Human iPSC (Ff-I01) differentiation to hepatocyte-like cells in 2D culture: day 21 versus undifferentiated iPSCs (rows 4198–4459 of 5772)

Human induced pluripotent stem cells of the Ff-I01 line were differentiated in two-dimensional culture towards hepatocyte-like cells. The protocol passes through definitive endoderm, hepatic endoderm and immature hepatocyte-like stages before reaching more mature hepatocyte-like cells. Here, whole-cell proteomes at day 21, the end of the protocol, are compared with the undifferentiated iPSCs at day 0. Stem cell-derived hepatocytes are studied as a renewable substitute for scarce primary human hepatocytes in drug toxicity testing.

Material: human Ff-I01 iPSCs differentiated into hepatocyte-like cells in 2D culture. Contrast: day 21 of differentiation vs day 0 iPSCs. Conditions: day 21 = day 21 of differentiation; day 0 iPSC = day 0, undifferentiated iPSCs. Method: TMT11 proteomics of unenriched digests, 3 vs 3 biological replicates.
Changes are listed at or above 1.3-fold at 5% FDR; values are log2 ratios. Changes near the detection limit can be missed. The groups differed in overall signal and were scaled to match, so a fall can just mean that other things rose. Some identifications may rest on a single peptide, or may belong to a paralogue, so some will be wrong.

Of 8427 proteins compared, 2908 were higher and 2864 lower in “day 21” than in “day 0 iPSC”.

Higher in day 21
* ATP5MK, ATP synthase F(0) complex subunit k, mitochondrial — +1.2, 3/3 agree
* SHKBP1, SH3KBP1-binding protein 1 — +1.2, 3/3 agree
* COX6B1, Cytochrome c oxidase subunit 6B1 — +1.2, 3/3 agree
* SAT2, Diamine acetyltransferase 2 — +1.2, 3/3 agree
* MIDEAS, Mitotic deacetylase-associated SANT domain protein — +1.2, 3/3 agree
* XYLT2, Xylosyltransferase 2 — +1.2, 3/3 agree
* GMPPB, Mannose-1-phosphate guanylyltransferase catalytic subunit beta — +1.2, 3/3 agree
* SEMA7A, Semaphorin-7A — +1.2, 3/3 agree
* LGR4, Leucine-rich repeat-containing G-protein coupled receptor 4 — +1.2, 3/3 agree
* MIX23, Protein MIX23 — +1.2, 3/3 agree
* ATP5L, ATP synthase subunit g, mitochondrial — +1.2, 3/3 agree
* DPM3, Dolichol-phosphate mannosyltransferase subunit 3 — +1.2, 3/3 agree
* ATHL1, Acid trehalase-like protein 1 — +1.2, 3/3 agree
* RCE1, CAAX prenyl protease 2 — +1.2, 3/3 agree
* ADAM17, Disintegrin and metalloproteinase domain-containing protein 17 — +1.2, 3/3 agree
* NR2C1, Nuclear receptor subfamily 2 group C member 1 — +1.2, 2/2 agree
* SLC11A2, Natural resistance-associated macrophage protein 2 — +1.2, 3/3 agree
* GFPT1, Glutamine--fructose-6-phosphate aminotransferase [isomerizing] 1 — +1.2, 3/3 agree
* AUH, Methylglutaconyl-CoA hydratase, mitochondrial — +1.2, 3/3 agree
* ARFRP1, ADP-ribosylation factor-related protein 1 — +1.2, 3/3 agree
* CHIC2, Cysteine-rich hydrophobic domain-containing protein 2 — +1.2, 3/3 agree
* HSPG2, Basement membrane-specific heparan sulfate proteoglycan core protein — +1.2, 3/3 agree
* TIMM9, Mitochondrial import inner membrane translocase subunit Tim9 — +1.2, 3/3 agree
* MRPS18C, Small ribosomal subunit protein bS18m — +1.2, 3/3 agree
* CMC1, COX assembly mitochondrial protein homolog — +1.2, 3/3 agree
* TRIM13, E3 ubiquitin-protein ligase TRIM13 — +1.2, 3/3 agree
* CPOX, Oxygen-dependent coproporphyrinogen-III oxidase, mitochondrial — +1.2, 3/3 agree
* DIPK1B, Divergent protein kinase domain 1B — +1.2, 2/2 agree
* ROMO1, Reactive oxygen species modulator 1 — +1.2, 3/3 agree
* KLC4, Kinesin light chain 4 — +1.2, 3/3 agree
* TOMM70, Mitochondrial import receptor subunit TOM70 — +1.2, 3/3 agree
* SMAP2, Stromal membrane-associated protein 2 — +1.2, 3/3 agree
* RPUSD4, Pseudouridylate synthase RPUSD4, mitochondrial — +1.2, 3/3 agree
* COX5B, Cytochrome c oxidase subunit 5B, mitochondrial — +1.2, 3/3 agree
* FAM3C, Protein FAM3C — +1.2, 3/3 agree
* MATN3, Matrilin-3 — +1.2, 3/3 agree
* PDZD11, PDZ domain-containing protein 11 — +1.1, 3/3 agree
* SNX13, Sorting nexin-13 — +1.1, 3/3 agree
* SCFD1, Sec1 family domain-containing protein 1 — +1.1, 3/3 agree
* NDUFB5, NADH dehydrogenase [ubiquinone] 1 beta subcomplex subunit 5, mitochondrial — +1.1, 3/3 agree
* RMDN1, Regulator of microtubule dynamics protein 1 — +1.1, 3/3 agree
* LMTK2, Serine/threonine-protein kinase LMTK2 — +1.1, 3/3 agree
* UQCR10, Cytochrome b-c1 complex subunit 9 — +1.1, 3/3 agree
* ACBD5, Acyl-CoA-binding domain-containing protein 5 — +1.1, 3/3 agree
* OSBPL2, Oxysterol-binding protein-related protein 2 — +1.1, 3/3 agree
* ARFGAP1, ADP-ribosylation factor GTPase-activating protein 1 — +1.1, 3/3 agree
* NUMB, Protein numb homolog — +1.1, 3/3 agree
* POLDIP2, Polymerase delta-interacting protein 2 — +1.1, 3/3 agree
* TMEM120B, Transmembrane protein 120B — +1.1, 3/3 agree
* TMEM219, Insulin-like growth factor-binding protein 3 receptor — +1.1, 2/2 agree
* NDUFV3, NADH dehydrogenase [ubiquinone] flavoprotein 3, mitochondrial — +1.1, 3/3 agree
* DPEP1, Dipeptidase 1 — +1.1, 3/3 agree
* ELF1, ETS-related transcription factor Elf-1 — +1.1, 3/3 agree
* UBTD2, Ubiquitin domain-containing protein 2 — +1.1, 3/3 agree
* SORBS1, Sorbin and SH3 domain-containing protein 1 — +1.1, 3/3 agree
* GCC1, GRIP and coiled-coil domain-containing protein 1 — +1.1, 3/3 agree
* METTL9, Methyltransferase-like protein 9 — +1.1, 3/3 agree
* ABHD13, Protein ABHD13 — +1.1, 3/3 agree
* TXNRD2, Thioredoxin reductase 2, mitochondrial — +1.1, 3/3 agree
* EGLN1, Egl nine homolog 1 — +1.1, 3/3 agree
* FYCO1, FYVE and coiled-coil domain-containing protein 1 — +1.1, 3/3 agree
* LYRM4, LYR motif-containing protein 4 — +1.1, 3/3 agree
* MPP1, 55 kDa erythrocyte membrane protein — +1.1, 3/3 agree
* KRAS, GTPase KRas — +1.1, 3/3 agree
* STC1, Stanniocalcin-1 — +1.1, 2/2 agree
* CD320, CD320 antigen — +1.1, 3/3 agree
* MT-ATP6, ATP synthase F(0) complex subunit a — +1.1, 3/3 agree
* GFER, FAD-linked sulfhydryl oxidase ALR — +1.1, 3/3 agree
* COX11, Cytochrome c oxidase assembly protein COX11, mitochondrial — +1.1, 3/3 agree
* BORCS7, BLOC-1-related complex subunit 7 — +1.1, 3/3 agree
* HMGN4, High mobility group nucleosome-binding domain-containing protein 4 — +1.1, 3/3 agree
* FKBP10, Peptidyl-prolyl cis-trans isomerase FKBP10 — +1.1, 3/3 agree
* ENPP2, Ectonucleotide pyrophosphatase/phosphodiesterase family member 2 — +1.1, 3/3 agree
* ITSN2, Intersectin-2 — +1.1, 3/3 agree
* UQCC2, Ubiquinol-cytochrome c reductase complex assembly factor 2 — +1.1, 3/3 agree
* NAPA, Alpha-soluble NSF attachment protein — +1.1, 3/3 agree
* PCBD2, Pterin-4-alpha-carbinolamine dehydratase 2 — +1.1, 3/3 agree
* MMAB, Corrinoid adenosyltransferase MMAB — +1.1, 3/3 agree
* TSSC1, Protein TSSC1 — +1.1, 3/3 agree
* ARRDC1, Arrestin domain-containing protein 1 — +1.1, 3/3 agree
* RRP8, Ribosomal RNA-processing protein 8 — +1.1, 3/3 agree
* FLOT1, Flotillin-1 — +1.1, 3/3 agree
* ATOX1, Copper transport protein ATOX1 — +1.1, 3/3 agree
* SMO, Protein smoothened — +1.1, 3/3 agree
* SCO1, Protein SCO1 homolog, mitochondrial — +1.1, 3/3 agree
* COL1A2, Collagen alpha-2(I) chain — +1.1, 3/3 agree
* PEX3, Peroxisomal biogenesis factor 3 — +1.1, 3/3 agree
* ADAMTS9, A disintegrin and metalloproteinase with thrombospondin motifs 9 — +1.1, 3/3 agree
* ATP6V1E1, V-type proton ATPase subunit E 1 — +1.1, 3/3 agree
* NSUN4, 5-cytosine rRNA methyltransferase NSUN4 — +1.1, 3/3 agree
* SVIP, Small VCP/p97-interacting protein — +1.1, 3/3 agree
* AP5S1, AP-5 complex subunit sigma-1 — +1.1, 3/3 agree
* SH3BGRL3, SH3 domain-binding glutamic acid-rich-like protein 3 — +1.1, 3/3 agree
* MRPS11, Small ribosomal subunit protein uS11m — +1.1, 3/3 agree
* NBAS, NBAS subunit of NRZ tethering complex — +1.1, 3/3 agree
* LARP1B, La-related protein 1B — +1.1, 3/3 agree
* ATP1A1, Sodium/potassium-transporting ATPase subunit alpha-1 — +1.1, 3/3 agree
* IGSF8, Immunoglobulin superfamily member 8 — +1.1, 3/3 agree
* SEMA6D, Semaphorin-6D — +1.1, 3/3 agree
* PHB1, Prohibitin 1 — +1.1, 3/3 agree
* SETD9, SET domain-containing protein 9 — +1.1, 3/3 agree
* CMBL, Carboxymethylenebutenolidase homolog — +1.1, 3/3 agree
* SEPHS2, Selenide, water dikinase 2 — +1.1, 3/3 agree
* AP2S1, AP-2 complex subunit sigma — +1.1, 3/3 agree
* NDUFB9, NADH dehydrogenase [ubiquinone] 1 beta subcomplex subunit 9 — +1.1, 3/3 agree
* COLEC12, Collectin-12 — +1.1, 3/3 agree
* GRHPR, Glyoxylate reductase/hydroxypyruvate reductase — +1.1, 3/3 agree
* CCDC8, Coiled-coil domain-containing protein 8 — +1.1, 3/3 agree
* AP2A2, AP-2 complex subunit alpha-2 — +1.1, 3/3 agree
* BASP1, Brain acid soluble protein 1 — +1.1, 3/3 agree
* RAB33B, Ras-related protein Rab-33B — +1.1, 3/3 agree
* SLC25A17, Peroxisomal membrane protein PMP34 — +1.1, 3/3 agree
* LEMD3, Inner nuclear membrane protein Man1 — +1.1, 3/3 agree
* SEPTIN2, Septin-2 — +1.1, 3/3 agree
* C16orf91, Protein CCSMST1 — +1.1, 3/3 agree
* MRPL14, Large ribosomal subunit protein uL14m — +1.1, 3/3 agree
* SLC9A6, Sodium/hydrogen exchanger 6 — +1.1, 3/3 agree
* LOH12CR1, Loss of heterozygosity 12 chromosomal region 1 protein — +1.1, 3/3 agree
* GPAM, Glycerol-3-phosphate acyltransferase 1, mitochondrial — +1.1, 3/3 agree
* AFTPH, Aftiphilin — +1.1, 3/3 agree
* COL2A1, Collagen alpha-1(II) chain — +1.1, 3/3 agree
* NHSL1, NHS-like protein 1 — +1.1, 3/3 agree
* USP40, Ubiquitin carboxyl-terminal hydrolase 40 — +1.1, 3/3 agree
* ITPKC, Inositol-trisphosphate 3-kinase C — +1.1, 3/3 agree
* POFUT1, GDP-fucose protein O-fucosyltransferase 1 — +1.1, 3/3 agree
* TIMM44, Mitochondrial import inner membrane translocase subunit TIM44 — +1.1, 3/3 agree
* ENTPD6, Ectonucleoside triphosphate diphosphohydrolase 6 — +1.1, 3/3 agree
* ATP5MF, ATP synthase F(0) complex subunit f, mitochondrial — +1.1, 3/3 agree
* CAMSAP3, Calmodulin-regulated spectrin-associated protein 3 — +1.1, 3/3 agree
* ERO1A, ERO1-like protein alpha — +1.1, 3/3 agree
* CLTA, Clathrin light chain A — +1.1, 3/3 agree

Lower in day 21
* NOL10, Nucleolar protein 10 — -0.9, 3/3 agree
* RRP1B, Ribosomal RNA processing protein 1 homolog B — -0.9, 3/3 agree
* DIAPH3, Protein diaphanous homolog 3 — -0.9, 3/3 agree
* GTF2E2, Transcription initiation factor IIE subunit beta — -0.9, 3/3 agree
* HNRNPA0, Heterogeneous nuclear ribonucleoprotein A0 — -0.9, 3/3 agree
* ATM, Serine-protein kinase ATM — -0.9, 3/3 agree
* BRAP, BRCA1-associated protein — -0.9, 3/3 agree
* ZNF217, Zinc finger protein 217 — -0.9, 3/3 agree
* MTAP, S-methyl-5-thioadenosine phosphorylase — -0.9, 3/3 agree
* HSPA4, Heat shock 70 kDa protein 4 — -0.9, 3/3 agree
* SSU72, RNA polymerase II subunit A C-terminal domain phosphatase SSU72 — -0.9, 3/3 agree
* USP10, Ubiquitin carboxyl-terminal hydrolase 10 — -0.9, 3/3 agree
* XPO6, Exportin-6 — -0.9, 3/3 agree
* KLC2, Kinesin light chain 2 — -0.9, 3/3 agree
* RANBP2, E3 SUMO-protein ligase RanBP2 — -0.9, 3/3 agree
* UBR2, E3 ubiquitin-protein ligase UBR2 — -0.9, 3/3 agree
* FAM171A2, Protein FAM171A2 — -0.9, 3/3 agree
* MATR3, Matrin-3 — -0.9, 3/3 agree
* RAMAC, RNA guanine-N7 methyltransferase activating subunit — -0.9, 3/3 agree
* RBFOX2, RNA binding protein fox-1 homolog 2 — -0.9, 3/3 agree
* ROR1, Inactive tyrosine-protein kinase transmembrane receptor ROR1 — -0.9, 3/3 agree
* TBRG4, FAST kinase domain-containing protein 4 — -0.9, 3/3 agree
* SNRNP200, U5 small nuclear ribonucleoprotein 200 kDa helicase — -0.9, 3/3 agree
* NOC4L, Nucleolar complex protein 4 homolog — -0.9, 3/3 agree
* DDX39B, Spliceosome RNA helicase DDX39B — -0.9, 3/3 agree
* ARG2, Arginase-2, mitochondrial — -0.9, 3/3 agree
* NCOR2, Nuclear receptor corepressor 2 — -0.9, 3/3 agree
* NEK9, Serine/threonine-protein kinase Nek9 — -0.9, 3/3 agree
* NUP85, Nuclear pore complex protein Nup85 — -0.9, 3/3 agree
* PRMT7, Protein arginine N-methyltransferase 7 — -0.9, 3/3 agree
* EIF4A3, Eukaryotic initiation factor 4A-III — -0.9, 3/3 agree
* MED22, Mediator of RNA polymerase II transcription subunit 22 — -0.9, 3/3 agree
* HSPA1A, Heat shock 70 kDa protein 1A — -0.9, 3/3 agree
* RIOK1, Serine/threonine-protein kinase RIO1 — -0.9, 3/3 agree
* ENOSF1, Mitochondrial enolase superfamily member 1 — -0.9, 3/3 agree
* PHF8, Histone lysine demethylase PHF8 — -0.9, 3/3 agree
* HGH1, Protein HGH1 homolog — -0.9, 3/3 agree
* CLIC4, Chloride intracellular channel protein 4 — -0.9, 3/3 agree
* PRPF38B, Pre-mRNA-splicing factor 38B — -0.9, 3/3 agree
* ZC3H15, Zinc finger CCCH domain-containing protein 15 — -0.9, 3/3 agree
* AIRIM, AFG2-interacting ribosome maturation factor — -0.9, 3/3 agree
* CDKAL1, Threonylcarbamoyladenosine tRNA methylthiotransferase — -0.9, 3/3 agree
* PIK3C3, Phosphatidylinositol 3-kinase catalytic subunit type 3 — -0.9, 3/3 agree
* OLA1, Obg-like ATPase 1 — -0.9, 3/3 agree
* ANAPC16, Anaphase-promoting complex subunit 16 — -0.9, 3/3 agree
* BRMS1L, Breast cancer metastasis-suppressor 1-like protein — -0.9, 3/3 agree
* PES1, Pescadillo homolog — -0.9, 3/3 agree
* POLR2J1, DNA-directed RNA polymerase II subunit RPB11-a — -0.9, 3/3 agree
* MAP3K4, Mitogen-activated protein kinase kinase kinase 4 — -0.9, 3/3 agree
* CPXM1, Probable carboxypeptidase X1 — -0.9, 3/3 agree
* HNRNPA2B1, Heterogeneous nuclear ribonucleoproteins A2/B1 — -0.9, 3/3 agree
* DCAF1, DDB1- and CUL4-associated factor 1 — -0.9, 3/3 agree
* MAML1, Mastermind-like protein 1 — -0.9, 3/3 agree
* CUL3, Cullin-3 — -0.9, 3/3 agree
* H2AC14, Histone H2A type 1-J — -0.9, 3/3 agree
* PRUNE1, Exopolyphosphatase PRUNE1 — -0.9, 3/3 agree
* ROBO1, Roundabout homolog 1 — -0.9, 3/3 agree
* PCID2, PCI domain-containing protein 2 — -0.9, 3/3 agree
* WTIP, Wilms tumor protein 1-interacting protein — -0.9, 3/3 agree
* SLC12A2, Solute carrier family 12 member 2 — -0.9, 3/3 agree
* GOLPH3L, Golgi phosphoprotein 3-like — -0.9, 3/3 agree
* PPP2R5D, Serine/threonine-protein phosphatase 2A 56 kDa regulatory subunit delta isoform — -0.9, 3/3 agree
* UBAP2, Ubiquitin-associated protein 2 — -0.9, 3/3 agree
* CDR2L, Cerebellar degeneration-related protein 2-like — -0.9, 3/3 agree
* CD55, Complement decay-accelerating factor — -0.9, 3/3 agree
* ALDH16A1, Aldehyde dehydrogenase family 16 member A1 — -0.9, 3/3 agree
* MRPL12, Large ribosomal subunit protein bL12m — -0.9, 3/3 agree
* ABCF2, ATP-binding cassette sub-family F member 2 — -0.9, 3/3 agree
* TRAFD1, TRAF-type zinc finger domain-containing protein 1 — -0.9, 3/3 agree
* SLC7A6OS, Probable RNA polymerase II nuclear localization protein SLC7A6OS — -0.9, 3/3 agree
* MFAP1, Microfibrillar-associated protein 1 — -0.9, 3/3 agree
* CRTC1, CREB-regulated transcription coactivator 1 — -0.9, 3/3 agree
* KANSL3, KAT8 regulatory NSL complex subunit 3 — -0.9, 3/3 agree
* TCERG1, Transcription elongation regulator 1 — -0.9, 3/3 agree
* GIT1, ARF GTPase-activating protein GIT1 — -0.9, 3/3 agree
* XRCC6, X-ray repair cross-complementing protein 6 — -0.9, 3/3 agree
* TRRAP, Transformation/transcription domain-associated protein — -0.9, 3/3 agree
* DARS1, Aspartate--tRNA ligase, cytoplasmic — -0.9, 3/3 agree
* PLGRKT, Plasminogen receptor (KT) — -0.9, 3/3 agree
* LRRC14, Leucine-rich repeat-containing protein 14 — -0.9, 3/3 agree
* PPP4R2, Serine/threonine-protein phosphatase 4 regulatory subunit 2 — -0.9, 3/3 agree
* SRSF10, Serine/arginine-rich splicing factor 10 — -0.9, 3/3 agree
* CDC73, Parafibromin — -0.9, 3/3 agree
* GGPS1, Geranylgeranyl pyrophosphate synthase — -0.9, 3/3 agree
* COL26A1, Collagen alpha-1(XXVI) chain — -0.9, 3/3 agree
* DOHH, Deoxyhypusine hydroxylase — -0.9, 3/3 agree
* VPS72, Vacuolar protein sorting-associated protein 72 homolog — -0.9, 3/3 agree
* SDE2, Splicing regulator SDE2 — -0.9, 2/2 agree
* BABAM1, BRISC and BRCA1-A complex member 1 — -0.9, 3/3 agree
* METAP2, Methionine aminopeptidase 2 — -0.9, 3/3 agree
* NSRP1, Nuclear speckle splicing regulatory protein 1 — -0.9, 3/3 agree
* NUP160, Nuclear pore complex protein Nup160 — -0.9, 3/3 agree
* PARD6G, Partitioning defective 6 homolog gamma — -0.9, 3/3 agree
* EIF2D, Eukaryotic translation initiation factor 2D — -0.9, 3/3 agree
* YTHDF1, YTH domain-containing family protein 1 — -0.9, 3/3 agree
* BAG2, BAG family molecular chaperone regulator 2 — -0.9, 3/3 agree
* RPP38, Ribonuclease P protein subunit p38 — -0.9, 3/3 agree
* DCAF11, DDB1- and CUL4-associated factor 11 — -0.9, 3/3 agree
* MLF2, Myeloid leukemia factor 2 — -0.9, 3/3 agree
* MPHOSPH8, M-phase phosphoprotein 8 — -0.9, 3/3 agree
* AK6, Adenylate kinase isoenzyme 6 — -0.9, 3/3 agree
* PANK2, Pantothenate kinase 2, mitochondrial — -0.9, 3/3 agree
* OSGEP, tRNA N6-adenosine threonylcarbamoyltransferase — -0.9, 3/3 agree
* GNG7, Guanine nucleotide-binding protein G(I)/G(S)/G(O) subunit gamma-7 — -0.9, 3/3 agree
* YWHAG, 14-3-3 protein gamma — -0.9, 3/3 agree
* BMS1, Ribosome biogenesis protein BMS1 homolog — -0.9, 3/3 agree
* METTL26, Methyltransferase-like 26 — -0.9, 3/3 agree
* MYCBP, c-Myc-binding protein — -0.9, 3/3 agree
* NSUN2, RNA cytosine C(5)-methyltransferase NSUN2 — -0.9, 3/3 agree
* POLR2G, DNA-directed RNA polymerase II subunit RPB7 — -0.9, 3/3 agree
* UNC119, Protein unc-119 homolog A — -0.9, 3/3 agree
* CXXC5, CXXC-type zinc finger protein 5 — -0.9, 3/3 agree
* NPEPPS, Puromycin-sensitive aminopeptidase — -0.9, 3/3 agree
* RTRAF, RNA transcription, translation and transport factor protein — -0.9, 3/3 agree
* CBLL1, E3 ubiquitin-protein ligase Hakai — -0.9, 3/3 agree
* ANKRD26, Ankyrin repeat domain-containing protein 26 — -0.9, 3/3 agree
* PRPF18, Pre-mRNA-splicing factor 18 — -0.9, 3/3 agree
* CTR9, RNA polymerase-associated protein CTR9 homolog — -0.9, 3/3 agree
* CNNM2, Metal transporter CNNM2 — -0.9, 3/3 agree
* RALBP1, RalA-binding protein 1 — -0.9, 3/3 agree
* GEMIN8, Gem-associated protein 8 — -0.9, 3/3 agree
* ESRP1, Epithelial splicing regulatory protein 1 — -0.9, 3/3 agree
* RBM19, Probable RNA-binding protein 19 — -0.9, 3/3 agree
* UBE2V1, Ubiquitin-conjugating enzyme E2 variant 1 — -0.9, 3/3 agree
* SNRNP40, U5 small nuclear ribonucleoprotein 40 kDa protein — -0.9, 3/3 agree
* OGT, UDP-N-acetylglucosamine--peptide N-acetylglucosaminyltransferase 110 kDa subunit — -0.9, 3/3 agree
* PLRG1, Pleiotropic regulator 1 — -0.9, 3/3 agree
* ZNHIT2, Zinc finger HIT domain-containing protein 2 — -0.9, 3/3 agree
* NUDT4, Diphosphoinositol polyphosphate phosphohydrolase 2 — -0.9, 3/3 agree
* RSL1D1, Ribosomal L1 domain-containing protein 1 — -0.9, 3/3 agree
* GLOD4, Glyoxalase domain-containing protein 4 — -0.9, 3/3 agree